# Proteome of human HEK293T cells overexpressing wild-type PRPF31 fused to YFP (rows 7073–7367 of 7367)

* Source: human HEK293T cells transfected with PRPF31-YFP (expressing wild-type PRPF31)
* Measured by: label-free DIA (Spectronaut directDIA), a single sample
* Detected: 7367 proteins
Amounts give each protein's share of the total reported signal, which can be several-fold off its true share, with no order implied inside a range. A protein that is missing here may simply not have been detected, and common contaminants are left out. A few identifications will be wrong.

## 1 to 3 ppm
4-aminobutyrate aminotransferase, mitochondrial (ABAT); Ankyrin repeat and BTB/POZ domain-containing protein 2 (ABTB2); Activin receptor type-2A (ACVR2A); tRNA-specific adenosine deaminase 1 (ADAT1); Adenylate cyclase type 6 (ADCY6); ADP-ribosylation factor 3 (ARF3); Splicing regulator ARVCF (ARVCF); Arf-GAP with SH3 domain, ANK repeat and PH domain-containing protein 2 (ASAP2); Polyamine-transporting ATPase 13A2 (ATP13A2); Probable phospholipid-transporting ATPase IIA (ATP9A); Uncharacterized protein C6orf132 (C6orf132); Calpain-5 (CAPN5); Anaphase-promoting complex subunit CDC26 (CDC26); Centrosomal protein of 128 kDa (CEP128); Ceramide synthase 5 (CERS5); Collectin-12 (COLEC12); Carnitine O-palmitoyltransferase 1, liver isoform (CPT1A); Cytohesin-1 (CYTH1); DDB1- and CUL4-associated factor 12 (DCAF12); DENN domain-containing protein 1B (DENND1B); Disks large homolog 5 (DLG5); Dedicator of cytokinesis protein 8 (DOCK8); Protein FAM171A2 (FAM171A2).
Protocadherin Fat 1 (FAT1); FYVE, RhoGEF and PH domain-containing protein 1 (FGD1); FHF complex subunit HOOK-interacting protein 1A (FHIP1A); Folylpolyglutamate synthase, mitochondrial (FPGS); Gamma-aminobutyric acid receptor subunit beta-3 (GABRB3); GATA zinc finger domain-containing protein 1 (GATAD1); Glycosyltransferase 8 domain-containing protein 2 (GLT8D2); G patch domain-containing protein 2 (GPATCH2); Lysosomal cholesterol signaling protein (GPR155); Transcription factor IIIA (GTF3A); Intraflagellar transport protein 20 homolog (IFT20); KN motif and ankyrin repeat domain-containing protein 2 (KANK2); BTB/POZ domain-containing protein KCTD5 (KCTD5); Histone-lysine N-methyltransferase 2C (KMT2C); Laminin subunit alpha-5 (LAMA5); Ligand-dependent corepressor (LCOR); Lysophospholipid acyltransferase LPCAT4 (LPCAT4); Ligand-dependent nuclear receptor-interacting factor 1 (LRIF1); Protein LTO1 homolog (LTO1); MARCKS-related protein (MARCKSL1); Mitotic deacetylase-associated SANT domain protein (MIDEAS); Ubiquitin carboxyl-terminal hydrolase MINDY-2 (MINDY2); Max-like protein X (MLX).
Microtubule-associated tumor suppressor 1 (MTUS1); Neurobeachin-like protein 1 (NBEAL1); NAD(P)H dehydrogenase [quinone] 1 (NQO1); Protein mono-ADP-ribosyltransferase PARP14 (PARP14); PDZ and LIM domain protein 2 (PDLIM2); Puratrophin-1 (PLEKHG4); Plexin-A3 (PLXNA3); Mismatch repair endonuclease PMS2 (PMS2); Receptor-type tyrosine-protein phosphatase S (PTPRS); Ras-related protein Rab-40C (RAB40C); Ras-related C3 botulinum toxin substrate 1 (RAC1); DNA repair protein RAD51 homolog 2 (RAD51B); Retinoblastoma-like protein 1 (RBL1); Rieske domain-containing protein (RFESD); Rhomboid domain-containing protein 2 (RHBDD2); E3 ubiquitin-protein ligase RNF169 (RNF169); Ribosomal protein S6 kinase alpha-4 (RPS6KA4); Rhotekin-2 (RTKN2); Sal-like protein 1 (SALL1); Sentrin-specific protease 5 (SENP5); E3 ubiquitin-protein ligase SH3RF1 (SH3RF1); Sialate O-acetylesterase (SIAE); Mitochondrial glycine transporter (SLC25A38).
Zinc transporter ZIP6 (SLC39A6); E3 ubiquitin-protein ligase SMURF2 (SMURF2); snRNA-activating protein complex subunit 3 (SNAPC3); Sorting nexin-29 (SNX29); CST complex subunit STN1 (STN1); Synapsin-2 (SYN2); Transcription factor AP-4 (TFAP4); Transmembrane protein 161A (TMEM161A); Protein O-mannosyl-transferase TMEM260 (TMEM260); E3 ubiquitin-protein ligase Topors (TOPORS); Tumor necrosis factor receptor type 1-associated DEATH domain protein (TRADD); Tetratricopeptide repeat protein 12 (TTC12); Tetratricopeptide repeat protein 9A (TTC9); Vang-like protein 2 (VANGL2); WD repeat and FYVE domain-containing protein 2 (WDFY2); WD repeat-containing protein 17 (WDR17); Serine/threonine-protein kinase WNK3 (WNK3); Xylosyltransferase 2 (XYLT2); Zinc finger protein 1 homolog (ZFP1); Zinc finger protein 316 (ZNF316); Zinc finger protein 420 (ZNF420).

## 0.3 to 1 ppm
Transcription factor Gibbin (AHDC1); Jouberin (AHI1); LIM domain-containing protein ajuba (AJUBA); Aldo-keto reductase family 1 member C3 (AKR1C3); Alpha-ketoglutarate-dependent dioxygenase alkB homolog 7, mitochondrial (ALKBH7); Amphiphysin (AMPH); Anosmin-1 (ANOS1); Arf-GAP with Rho-GAP domain, ANK repeat and PH domain-containing protein 3 (ARAP3); Rho GTPase-activating protein 11A (ARHGAP11A); Rho GTPase-activating protein 44 (ARHGAP44); Rho guanine nucleotide exchange factor 9 (ARHGEF9); Protein ARV1 (ARV1); Cyclic AMP-dependent transcription factor ATF-3 (ATF3); Copper-transporting ATPase 2 (ATP7B); Phospholipid-transporting ATPase IA (ATP8A1); Bone morphogenetic protein receptor type-1A (BMPR1A); Breast cancer type 2 susceptibility protein (BRCA2); UPF0547 protein C16orf87 (C16orf87); C2 calcium-dependent domain-containing protein 4C (C2CD4C).
Macrophage-capping protein (CAPG); Caspase recruitment domain-containing protein 8 (CARD8); N-acetylneuraminate (7)9-O-acetyltransferase (CASD1); CASP8-associated protein 2 (CASP8AP2); E3 ubiquitin-protein ligase CBL-B (CBLB); Cyclin-Y (CCNY); Cyclin-dependent kinase inhibitor 1B (CDKN1B); Cerebellar degeneration-related protein 2-like (CDR2L); Cadherin EGF LAG seven-pass G-type receptor 2 (CELSR2); Centromere protein O (CENPO); Centrosomal protein of 120 kDa (CEP120); Centrosomal protein of 68 kDa (CEP68); Ceramide synthase 4 (CERS4); Cingulin-like protein 1 (CGNL1); Cx9C motif-containing protein 4 (CMC4); Consortin (CNST); Carnitine O-acetyltransferase (CRAT); DALR anticodon-binding domain-containing protein 3 (DALRD3); DET1 homolog (DET1).
Putative pre-mRNA-splicing factor ATP-dependent RNA helicase DHX32 (DHX32); Disco-interacting protein 2 homolog C (DIP2C); DnaJ homolog subfamily C member 16 (DNAJC16); UDP-N-acetylglucosamine--dolichyl-phosphate N-acetylglucosaminephosphotransferase (DPAGT1); E3 ubiquitin-protein ligase DTX3L (DTX3L); Ephrin type-A receptor 1 (EPHA1); Protein FAM118A (FAM118A); Fibulin-1 (FBLN1); F-box/LRR-repeat protein 6 (FBXL6); Formin-2 (FMN2); Fibronectin type III domain-containing protein 3B (FNDC3B); FERM domain-containing protein 8 (FRMD8); Polypeptide N-acetylgalactosaminyltransferase 10 (GALNT10); Flap endonuclease GEN homolog 1 (GEN1); Glycerol-3-phosphate dehydrogenase [NAD(+)], cytoplasmic (GPD1); Transcription initiation factor IIA subunit 1 (GTF2A1); Guanylate cyclase soluble subunit alpha-1 (GUCY1A1); Intracellular hyaluronan-binding protein 4 (HABP4); Very-long-chain (3R)-3-hydroxyacyl-CoA dehydratase 2 (HACD2).
Protein HID1 (HID1); Heat shock factor-binding protein 1 (HSBP1); Serine protease HTRA1 (HTRA1); Islet cell autoantigen 1 (ICA1); DNA-binding protein inhibitor ID-1 (ID1); Intraflagellar transport protein 172 homolog (IFT172); Inositol-trisphosphate 3-kinase B (ITPKB); KAT8 regulatory NSL complex subunit 1 (KANSL1); Uncharacterized protein KIAA1143 (KIAA1143); Krueppel-like factor 16 (KLF16); Krueppel-like factor 3 (KLF3); Kelch-like protein 25 (KLHL25); Kelch-like protein 36 (KLHL36); Leukemia inhibitory factor receptor (LIFR); LIM domain kinase 1 (LIMK1); Leucine-rich repeats and immunoglobulin-like domains protein 1 (LRIG1); Volume-regulated anion channel subunit LRRC8B (LRRC8B); Volume-regulated anion channel subunit LRRC8D (LRRC8D); Lysosomal-trafficking regulator (LYST).
Mitochondrial assembly of ribosomal large subunit protein 1 (MALSU1); Microtubule-associated protein 2 (MAP2); MAP/microtubule affinity-regulating kinase 4 (MARK4); Guanine nucleotide exchange factor DBS (MCF2L); Midkine (MDK); Mediator of RNA polymerase II transcription subunit 26 (MED26); Multiple epidermal growth factor-like domains protein 8 (MEGF8); Histidine protein methyltransferase 1 homolog (METTL18); RNA-binding E3 ubiquitin-protein ligase MEX3C (MEX3C); Alpha-1,3-mannosyl-glycoprotein 4-beta-N-acetylglucosaminyltransferase B (MGAT4B); Mid1-interacting protein 1 (MID1IP1); Protein AF1q (MLLT11); M-phase phosphoprotein 9 (MPHOSPH9); M-phase-specific PLK1-interacting protein (MPLKIP); C-type mannose receptor 2 (MRC2); Phosphatidylinositol-3-phosphate phosphatase MTMR7 (MTMR7); Mitochondrial transcription rescue factor 1 (MTRES1); Unconventional myosin-X (MYO10); NEDD4 family-interacting protein 2 (NDFIP2).
Bifunctional heparan sulfate N-deacetylase/N-sulfotransferase 2 (NDST2); Tumor necrosis factor receptor superfamily member 16 (NGFR); Nocturnin (NOCT); Nucleolar protein 3 (NOL3); Outer dynein arm-docking complex subunit 2 (ODAD2); Prolyl 3-hydroxylase 2 (P3H2); Proprotein convertase subtilisin/kexin type 6 (PCSK6); Pleckstrin homology-like domain family A member 3 (PHLDA3); GPI ethanolamine phosphate transferase 1 (PIGN); Phosphatidylinositol 4,5-bisphosphate 3-kinase catalytic subunit beta isoform (PIK3CB); Protein PIMREG (PIMREG); 1-phosphatidylinositol 4,5-bisphosphate phosphodiesterase delta-1 (PLCD1); Putative protein PLEKHA9 (PLEKHA8P1/PLEKHA8); Probable thioesterase PNKD (PNKD); DNA polymerase theta (POLQ); Protein phosphatase 1 regulatory subunit 12B (PPP1R12B); Serine/threonine-protein phosphatase 2A regulatory subunit B'' subunit beta (PPP2R3B); Inactive tyrosine-protein kinase PRAG1 (PRAG1); PH and SEC7 domain-containing protein 3 (PSD3).
Tyrosine-protein phosphatase non-receptor type 3 (PTPN3); PWWP domain-containing DNA repair factor 3A (PWWP3A); RB-associated KRAB zinc finger protein (RBAK); DNA polymerase zeta catalytic subunit (REV3L); Transcription factor RFX3 (RFX3); DNA-binding protein RFX7 (RFX7); E3 ubiquitin-protein ligase RNF10 (RNF10); E3 ubiquitin ligase RNF121 (RNF121); E3 ubiquitin-protein ligase RNF4 (RNF4); X-linked retinitis pigmentosa GTPase regulator (RPGR); Regulator of telomere elongation helicase 1 (RTEL1); RWD domain-containing protein 3 (RWDD3); Sterile alpha motif domain-containing protein 11 (SAMD11); Protein Smaug homolog 1 (SAMD4A); Store-operated calcium entry-associated regulatory factor (SARAF); Protein sidekick-1 (SDK1); Septin-5 (SEPTIN5); Seizure 6-like protein 2 (SEZ6L2); Secreted frizzled-related protein 1 (SFRP1).
Shugoshin 2 (SGO2); Protein Shroom3 (SHROOM3); Solute carrier family 25 member 36 (SLC25A36); Equilibrative nucleoside transporter 3 (SLC29A3); Zinc transporter SLC39A7 (SLC39A7); Cystine/glutamate transporter (SLC7A11); Alpha-1-syntrophin (SNTA1); Spindle and centriole-associated protein 1 (SPICE1); Spectrin beta chain, erythrocytic (SPTB); StAR-related lipid transfer protein 13 (STARD13); Serine/threonine-protein kinase 33 (STK33); Serine/threonine/tyrosine-interacting protein (STYX); KICSTOR complex protein SZT2 (SZT2); TGF-beta-activated kinase 1 and MAP3K7-binding protein 3 (TAB3); Transcription initiation factor TFIID subunit 11 (TAF11); 3'-5' RNA nuclease TATDN2 (TATDN2); T-box transcription factor TBX3 (TBX3); Trichoplein keratin filament-binding protein (TCHP); Transcription factor Dp-2 (TFDP2).
Protein THEMIS2 (THEMIS2); Transmembrane and coiled-coil domains protein 1 (TMCC1); Transmembrane protein 104 (TMEM104); Transmembrane protein 39A (TMEM39A); Poly [ADP-ribose] polymerase tankyrase-2 (TNKS2); Protein Tob2 (TOB2); TNF receptor-associated factor 4 (TRAF4); tRNA (cytosine(38)-C(5))-methyltransferase (TRDMT1); Tripartite motif-containing protein 5 (TRIM5); Transient receptor potential cation channel subfamily M member 7 (TRPM7); E3 ubiquitin-protein ligase TTC3 (TTC3); Tubulin delta chain (TUBD1); Non-receptor tyrosine-protein kinase TYK2 (TYK2); Tyrosine-protein kinase receptor TYRO3 (TYRO3); Ubiquitin carboxyl-terminal hydrolase 40 (USP40); Guanine nucleotide exchange factor VAV3 (VAV3); Zinc finger BED domain-containing protein 5 (ZBED5); Zinc finger and BTB domain-containing protein 1 (ZBTB1); Zinc finger and BTB domain-containing protein 40 (ZBTB40).
Zinc finger CCCH domain-containing protein 3 (ZC3H3); Palmitoyltransferase ZDHHC21 (ZDHHC21); Zinc finger E-box-binding homeobox 2 (ZEB2); AN1-type zinc finger protein 5 (ZFAND5); Zinc finger homeobox protein 4 (ZFHX4); Zinc finger FYVE domain-containing protein 21 (ZFYVE21); Zinc finger FYVE domain-containing protein 26 (ZFYVE26); Zinc finger protein 131 (ZNF131); Zinc finger protein 184 (ZNF184); Zinc finger protein 195 (ZNF195); Zinc finger protein 239 (ZNF239); Zinc finger protein 280B (ZNF280B); Zinc finger protein 45 (ZNF45); Zinc finger protein 525 (ZNF525); Zinc finger protein 567 (ZNF567); Zinc finger protein 569 (ZNF569); Zinc finger protein 581 (ZNF581); Zinc finger protein 646 (ZNF646); Zinc finger protein 649 (ZNF649).
Zinc finger protein 655 (ZNF655); Zinc finger protein 770 (ZNF770); DNA annealing helicase and endonuclease ZRANB3 (ZRANB3); Zinc finger SWIM domain-containing protein 7 (ZSWIM7).

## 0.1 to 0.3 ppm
DENN domain-containing protein 5B (DENND5B); Ectonucleoside triphosphate diphosphohydrolase 4 (ENTPD4); Ferry endosomal RAB5 effector complex subunit 3 (FERRY3); Mitochondrial fission 1 protein (FIS1); Frizzled-3 (FZD3); Transcriptional activator GLI3 (GLI3); Ligand-dependent nuclear receptor corepressor-like protein (LCORL); Retroelement silencing factor 1 (RESF1); Serine/threonine-protein kinase SIK2 (SIK2); Solute carrier family 38 member 10 (SLC38A10).

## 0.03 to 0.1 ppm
Serine/threonine-protein kinase 16 (STK16).